## Non-specific serine/threonine protein kinase (TRPM7), Sus scrofa

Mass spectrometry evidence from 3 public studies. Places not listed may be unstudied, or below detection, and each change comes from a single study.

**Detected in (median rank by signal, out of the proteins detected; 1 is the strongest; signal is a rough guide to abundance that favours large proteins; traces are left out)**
• lung | rank 1800 of 6100 (1 study)
• anterior pituitary cells | rank 3100 of 6400 (1 study)
• endometrium | rank 2900 of 5100 (1 study)